# Proteome of whole adult Caenorhabditis elegans hermaphrodites from non-irradiated parents (1 to 238 of 3821)

Wild-type (N2) Caenorhabditis elegans hermaphrodites were metabolically labelled with light or heavy lysine by feeding them lysine-auxotrophic E. coli. Parents were mock-treated at the late L4 stage instead of being exposed to ionizing radiation, and their adult offspring (F1) were collected and lysed whole. These offspring are the unirradiated reference in a study of how parental radiation exposure affects the next generation.

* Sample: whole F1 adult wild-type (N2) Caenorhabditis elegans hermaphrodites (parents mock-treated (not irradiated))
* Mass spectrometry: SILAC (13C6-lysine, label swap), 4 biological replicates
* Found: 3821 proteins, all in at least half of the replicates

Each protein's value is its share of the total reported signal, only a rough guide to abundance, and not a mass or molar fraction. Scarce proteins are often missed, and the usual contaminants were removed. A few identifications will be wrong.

| gene | protein name | share (%) |
| --- | --- | --- |
| unc-54 | Myosin-4 | 2.1 |
| vit-5 | Vitellogenin-5 | 1.9 |
| vit-2 | Vitellogenin-2 | 1.8 |
| ahcy-1 | Adenosylhomocysteinase | 1.5 |
| eef-2 | Elongation factor 2 | 1.3 |
| vit-6 | Vitellogenin-6 | 0.93 |
| hsp-90 | Heat shock protein 90 | 0.86 |
| eef-1A.1 | Elongation factor 1-alpha | 0.85 |
| hsp-1 | Heat shock protein hsp-1 | 0.82 |
| rpl-3 | Large ribosomal subunit protein uL3 | 0.8 |
| atp-1 | ATP synthase subunit alpha, mitochondrial | 0.79 |
| act-5 | Protein ACT-5 | 0.75 |
| rpl-5 | Large ribosomal subunit protein uL18 | 0.73 |
| unc-15 | Paramyosin | 0.71 |
| ant-1.1 | Protein ANT-1.1, isoform a | 0.71 |
| rpl-7 | Large ribosomal subunit protein uL30 | 0.71 |
| rps-9 | Small ribosomal subunit protein uS4 | 0.68 |
| rps-3A | Small ribosomal subunit protein eS1 | 0.65 |
| lev-11 | Tropomyosin isoforms a/b/d/f | 0.61 |
| F46H5.3 | Probable arginine kinase F46H5.3 | 0.59 |
| rpl-7A | Large ribosomal subunit protein eL8 | 0.58 |
| rps-4 | Small ribosomal subunit protein eS4 | 0.55 |
| C08H9.2 | Protein C08H9.2, isoform a | 0.52 |
| rps-2 | Small ribosomal subunit protein uS5 | 0.52 |
| atp-2 | ATP synthase subunit beta, mitochondrial | 0.52 |
| act-4/act-2/act-3/… | Actin-4 | 0.51 |
| pdi-2 | Protein disulfide-isomerase 2 | 0.5 |
| hsp-60 | Chaperonin homolog Hsp-60, mitochondrial | 0.47 |
| rps-16 | Small ribosomal subunit protein uS9 | 0.47 |
| rpl-10L | Large ribosomal subunit protein uL16 | 0.47 |
| rpl-35A | Large ribosomal subunit protein eL33 | 0.46 |
| far-2 | Fatty-acid and retinol-binding protein 2 | 0.46 |
| rplp-0 | Large ribosomal subunit protein uL10 | 0.45 |
| rpl-13A | Large ribosomal subunit protein uL13 | 0.44 |
| rps-18 | Protein RPS-18 | 0.43 |
| hsp-6 | Heat shock protein hsp-6 | 0.42 |
| rps-8 | Small ribosomal subunit protein eS8 | 0.41 |
| rpl-10a | Large ribosomal subunit protein uL1 | 0.4 |
| rps-11 | Protein RPS-11 | 0.4 |
| rps-0 | Small ribosomal subunit protein uS2 | 0.4 |
| rpl-4 | Large ribosomal subunit protein uL4 | 0.39 |
| vdac-1 | Probable voltage-dependent anion-selective channel | 0.39 |
| rps-15 | Small ribosomal subunit protein uS19 | 0.38 |
| CELE_Y37E3.8 | Protein Y37E3.8, isoform a | 0.37 |
| pck-2 | Protein PCK-2, isoform a | 0.37 |
| rps-19 | Small ribosomal subunit protein eS19 | 0.37 |
| rack-1 | Small ribosomal subunit protein RACK1 | 0.37 |
| rpl-8 | Large ribosomal subunit protein uL2 | 0.36 |
| gdh-1 | Glutamate dehydrogenase | 0.35 |
| enol-1 | Enolase | 0.35 |
| rpl-17 | Large ribosomal subunit protein uL22 | 0.34 |
| rps-6 | Small ribosomal subunit protein eS6 | 0.34 |
| vit-3 | Vitellogenin-3 | 0.34 |
| aldo-2 | Fructose-bisphosphate aldolase 2 | 0.33 |
| rps-7 | Small ribosomal subunit protein eS7 | 0.33 |
| rpl-12 | Large ribosomal subunit protein uL11 | 0.33 |
| dct-16 | Protein DCT-16, isoform a | 0.33 |
| hsp-3 | Heat shock 70 kDa protein C | 0.32 |
| rpl-13 | Large ribosomal subunit protein eL13 | 0.32 |
| msp-32 | Major sperm protein 32 | 0.32 |
| rpl-21 | Large ribosomal subunit protein eL21 | 0.31 |
| rpl-9 | Large ribosomal subunit protein uL6 | 0.31 |
| tbb-2 | Tubulin beta-2 chain | 0.31 |
| rpl-28 | Large ribosomal subunit protein eL28 | 0.31 |
| sams-1 | Probable S-adenosylmethionine synthase 1 | 0.3 |
| pmt-2 | Phosphoethanolamine N-methyltransferase 2 | 0.3 |
| myo-2 | Myosin-2 | 0.29 |
| myo-3 | Myosin-3 | 0.29 |
| aco-2 | Probable aconitate hydratase, mitochondrial | 0.28 |
| mel-32 | Serine hydroxymethyltransferase | 0.28 |
| pdi-3 | Protein disulfide-isomerase | 0.28 |
| rpl-18 | Large ribosomal subunit protein eL18 | 0.28 |
| rpl-19 | Large ribosomal subunit protein eL19 | 0.28 |
| anc-1 | Nuclear anchorage protein 1 | 0.27 |
| vha-13 | V-type proton ATPase catalytic subunit A | 0.27 |
| rpl-6 | Large ribosomal subunit protein eL6 | 0.27 |
| mlc-3 | Myosin, essential light chain | 0.26 |
| rpl-23A.2 | Large ribosomal subunit protein uL23B | 0.26 |
| npa-1 | Nematode polyprotein allergen related, post-translationnally cleaved, the diverse 14.5 kDa cleavage products bind lipids and retinol (164.6 kD) (Npa-1) | 0.26 |
| rpl-26 | Large ribosomal subunit protein uL24 | 0.26 |
| alh-8 | Probable methylmalonate-semialdehyde/malonate-semialdehyde dehydrogenase [acylating], mitochondrial | 0.25 |
| rps-24 | Protein RPS-24 | 0.25 |
| rpl-18A | Large ribosomal subunit protein eL20 | 0.25 |
| rps-14 | Small ribosomal subunit protein uS11 | 0.25 |
| lbp-6 | Fatty acid-binding protein homolog 6 | 0.25 |
| asb-2 | ATP synthase F(0) complex subunit B2, mitochondrial | 0.25 |
| rps-17 | Small ribosomal subunit protein eS17 | 0.24 |
| rps-20 | Protein RPS-20 | 0.24 |
| sca-1 | Calcium-transporting ATPase | 0.24 |
| eef-1B.2 | Probable elongation factor 1-beta/1-delta 2 | 0.24 |
| tct-1 | Translationally-controlled tumor protein homolog | 0.24 |
| rpl-11.1 | Large ribosomal subunit protein uL5A | 0.23 |
| mdh-2 | Malate dehydrogenase, mitochondrial | 0.23 |
| unc-87 | Protein unc-87 | 0.23 |
| fln-1 | Protein FLN-1, isoform a | 0.23 |
| gpd-4 | Glyceraldehyde-3-phosphate dehydrogenase 4 | 0.23 |
| rps-21 | Small ribosomal subunit protein eS21 | 0.22 |
| rpl-23 | Large ribosomal subunit protein uL14 | 0.22 |
| tkt-1 | Protein TKT-1 | 0.22 |
| rps-23 | Small ribosomal subunit protein uS12 | 0.22 |
| ndk-1 | Nucleoside diphosphate kinase | 0.22 |
| myo-1 | Myosin-1 | 0.22 |
| par-5 | 14-3-3-like protein 1 | 0.22 |
| icd-1 | Transcription factor BTF3 homolog | 0.22 |
| rpl-22 | Large ribosomal subunit protein eL22 | 0.22 |
| vit-1 | Vitellogenin-1 | 0.22 |
| tsn-1 | Protein TSN-1 | 0.22 |
| crt-1 | Calreticulin | 0.22 |
| cdc-48.2 | Transitional endoplasmic reticulum ATPase homolog 2 | 0.21 |
| rpl-15 | Large ribosomal subunit protein eL15 | 0.21 |
| rpl-30 | Protein RPL-30, isoform a | 0.21 |
| mdh-1 | Malate dehydrogenase, cytoplasmic | 0.21 |
| clik-1 | Protein T25F10.6, isoform a | 0.21 |
| eef-1G | Probable elongation factor 1-gamma | 0.2 |
| rplp-2.1 | Large ribosomal subunit protein P2 | 0.2 |
| CELE_W08E12.7 | Protein W08E12.7 | 0.2 |
| rps-12 | Small ribosomal subunit protein eS12 | 0.2 |
| pab-1 | Polyadenylate-binding protein | 0.2 |
| iff-2 | Eukaryotic translation initiation factor 5A-2 | 0.2 |
| rpl-32 | Protein RPL-32, isoform b | 0.2 |
| rps-13 | Small ribosomal subunit protein uS15 | 0.2 |
| cts-1 | Probable citrate synthase, mitochondrial | 0.2 |
| rps-3 | Small ribosomal subunit protein uS3 | 0.2 |
| tnt-2 | Protein TNT-2, isoform a | 0.19 |
| lec-1 | 32 kDa beta-galactoside-binding lectin | 0.19 |
| rpl-36 | Large ribosomal subunit protein eL36 | 0.19 |
| rps-5 | Small ribosomal subunit protein uS7 | 0.19 |
| ech-6 | Probable enoyl-CoA hydratase, mitochondrial | 0.18 |
| unc-22 | Twitchin | 0.18 |
| rps-27 | Small ribosomal subunit protein eS27 | 0.18 |
| acdh-1 | Protein ACDH-1, isoform a | 0.18 |
| fasn-1 | Protein FASN-1 | 0.18 |
| F01G4.6 | Phosphate carrier protein, mitochondrial | 0.18 |
| lea-1 | Protein LEA-1, isoform l | 0.18 |
| pdi-1 | Protein disulfide-isomerase 1 | 0.18 |
| eat-6 | Protein EAT-6 | 0.18 |
| rps-22 | Protein RPS-22, isoform a | 0.17 |
| tba-2 | Tubulin alpha-2 chain | 0.17 |
| chc-1 | Probable clathrin heavy chain 1 | 0.17 |
| rpl-36A | Large ribosomal subunit protein eL42 | 0.17 |
| atp-5 | Protein ATP-5 | 0.17 |
| rpl-24 | Large ribosomal subunit protein eL24 | 0.17 |
| rplp-1 | Large ribosomal subunit protein P1 | 0.17 |
| vha-8 | V-type proton ATPase subunit E | 0.16 |
| idh-1 | Isocitrate dehydrogenase | 0.16 |
| ucr-1 | Cytochrome b-c1 complex subunit 1, mitochondrial | 0.16 |
| rpl-14 | Protein RPL-14 | 0.16 |
| msra-1 | Protein MSRA-1 | 0.16 |
| mlc-2/mlc-1 | Myosin regulatory light chain 2 | 0.16 |
| far-1 | Fatty-acid and retinol-binding protein 1 | 0.15 |
| F27D4.1 | Probable electron transfer flavoprotein subunit alpha, mitochondrial | 0.15 |
| lec-2 | Protein LEC-2, isoform a | 0.15 |
| C06A8.3 | Protein C06A8.3 | 0.15 |
| nex-1 | Annexin | 0.15 |
| atp-3 | Protein ATP-3, isoform a | 0.15 |
| alh-1 | Protein ALH-1, isoform a | 0.15 |
| CELE_Y69A2AR.18 | Protein Y69A2AR.18, isoform a | 0.15 |
| CELE_R07H5.8 | Protein R07H5.8 | 0.15 |
| atp-4 | Protein ATP-4 | 0.15 |
| cey-2 | Protein CEY-2 | 0.15 |
| sip-1 | Stress-induced protein 1 | 0.14 |
| hsp-110 | Heat shock protein 110 | 0.14 |
| CELE_T22F3.3 | Alpha-1,4 glucan phosphorylase | 0.14 |
| icd-2 | Nascent polypeptide-associated complex subunit alpha | 0.14 |
| lfi-1 | Protein LFI-1, isoform d | 0.14 |
| ketn-1 | Kettin homolog | 0.14 |
| icl-1 | Bifunctional glyoxylate cycle protein | 0.14 |
| rpl-35 | Large ribosomal subunit protein uL29 | 0.14 |
| rps-10 | Protein RPS-10 | 0.14 |
| nap-1 | Protein NAP-1 | 0.14 |
| hphd-1 | Hydroxyacid-oxoacid transhydrogenase, mitochondrial | 0.14 |
| cct-8 | T-complex protein 1 subunit theta | 0.14 |
| unc-27 | Troponin I 2 | 0.14 |
| vit-4 | Vitellogenin-4 | 0.14 |
| ifb-1 | Intermediate filament protein ifb-1 | 0.13 |
| pcca-1 | Propionyl-CoA carboxylase alpha chain, mitochondrial | 0.13 |
| C07D8.6 | Protein C07D8.6 | 0.13 |
| alh-9 | Putative aldehyde dehydrogenase family 7 member A1 homolog | 0.13 |
| rps-28 | Small ribosomal subunit protein eS28 | 0.13 |
| cct-4 | T-complex protein 1 subunit delta | 0.13 |
| dim-1 | Disorganized muscle protein 1 | 0.13 |
| rpl-27 | Large ribosomal subunit protein eL27 | 0.13 |
| enpl-1 | Endoplasmin homolog | 0.13 |
| vha-12 | V-type proton ATPase subunit B 1 | 0.13 |
| cpn-3 | Protein CPN-3 | 0.13 |
| rpl-37A | Large ribosomal subunit protein eL43 | 0.13 |
| acaa-2 | Protein F53A2.7 | 0.13 |
| gln-3 | Glutamine synthetase | 0.13 |
| gpd-3/gpd-2 | Glyceraldehyde-3-phosphate dehydrogenase 3 | 0.12 |
| pat-10 | Protein PAT-10 | 0.12 |
| ech-1.2 | Protein T08B2.7, isoform b | 0.12 |
| nol-56 | Nucleolar protein 56 | 0.12 |
| cyc-2.1 | Cytochrome c 2.1 | 0.12 |
| prdx-2 | Peroxiredoxin prdx-2 | 0.12 |
| ifb-2 | Intermediate filament protein ifb-2 | 0.12 |
| F37C4.5 | Protein F37C4.5 | 0.12 |
| cgh-1 | ATP-dependent RNA helicase cgh-1 | 0.12 |
| ola-1 | Obg-like ATPase 1 | 0.12 |
| cct-1 | T-complex protein 1 subunit alpha | 0.11 |
| CELE_F09F7.4 | Protein F09F7.4, isoform b | 0.11 |
| spc-1 | Protein SPC-1, isoform a | 0.11 |
| iff-1 | Eukaryotic translation initiation factor 5A-1 | 0.11 |
| CELE_F23C8.5 | Protein F23C8.5, isoform a | 0.11 |
| prmt-1 | Protein arginine N-methyltransferase 1 | 0.11 |
| fib-1 | rRNA 2'-O-methyltransferase fibrillarin | 0.11 |
| rla-2 | Protein RLA-2 | 0.11 |
| rpl-34 | Protein RPL-34 | 0.11 |
| cpl-1 | Cathepsin L-like | 0.11 |
| cct-2 | T-complex protein 1 subunit beta | 0.11 |
| uba-1 | Protein UBA-1, isoform a | 0.11 |
| cct-5 | T-complex protein 1 subunit epsilon | 0.1 |
| lmn-1 | Lamin-1 | 0.1 |
| cct-3 | T-complex protein 1 subunit gamma | 0.1 |
| nol-5 | Protein NOL-5 | 0.1 |
| pgk-1 | Probable phosphoglycerate kinase | 0.1 |
| tufm-1 | Elongation factor Tu homologue | 0.1 |
| aco-1 | Cytoplasmic aconitate hydratase | 0.1 |
| cyn-7 | Peptidyl-prolyl cis-trans isomerase 7 | 0.1 |
| CELE_Y24D9A.8 | Transaldolase | 0.1 |
| fkb-2 | Peptidyl-prolyl cis-trans isomerase | 0.1 |
| car-1 | Protein LSM14 homolog car-1 | 0.1 |
| gta-1 | Probable 4-aminobutyrate aminotransferase, mitochondrial | 0.1 |
| lbp-2 | Fatty acid-binding protein homolog 2 | 0.1 |
| pam-1 | Puromycin-sensitive aminopeptidase | 0.1 |
| iffb-1 | Eukaryotic translation initiation factor eIF5B | 0.099 |
| unc-89 | Muscle M-line assembly protein unc-89 | 0.099 |
| cyn-5 | Peptidyl-prolyl cis-trans isomerase 5 | 0.098 |
| pyc-1 | Pyruvate carboxylase 1 | 0.098 |
| rps-25 | Small ribosomal subunit protein eS25 | 0.098 |
| dkc-1 | Putative H/ACA ribonucleoprotein complex subunit 4 | 0.097 |
| cey-3 | Protein CEY-3 | 0.097 |
| dld-1 | Dihydrolipoyl dehydrogenase, mitochondrial | 0.097 |
| C44E4.4 | Protein C44E4.4 | 0.096 |
| idha-1 | Probable isocitrate dehydrogenase [NAD] subunit alpha, mitochondrial | 0.096 |
| C44B7.10 | Protein C44B7.10 | 0.096 |
| pyp-1 | Inorganic pyrophosphatase 1 | 0.096 |
| nmy-1 | Protein NMY-1 | 0.094 |
| kars-1 | Lysine--tRNA ligase | 0.094 |

Body-wall muscle myosin (unc-54), paramyosin and tropomyosin rank near the top, reflecting the worm's muscle mass. The yolk proteins vitellogenin-5, -2 and -6 are also among the most abundant, as expected for adult hermaphrodites, whose intestine makes yolk for the developing oocytes. Most of the remaining top entries are ribosomal proteins, translation elongation factors, chaperones and mitochondrial ATP synthase subunits.